== LOC_Os03g40010 Expressed protein, Oryza sativa ==

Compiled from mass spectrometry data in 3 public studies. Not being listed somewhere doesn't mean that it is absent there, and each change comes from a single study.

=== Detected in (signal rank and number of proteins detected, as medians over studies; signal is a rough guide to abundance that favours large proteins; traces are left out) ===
  leaf  rank 790 of 4500 (2 studies, 580 to 1000)
  leaf (Oryza sativa with Magnaporthe oryzae)  rank 980 of 2300 (1 study)
  shoot  rank 1400 of 4300 (1 study)
  shoot (Oryza sativa with Rhizoctonia solani)  rank 1400 of 4300 (1 study)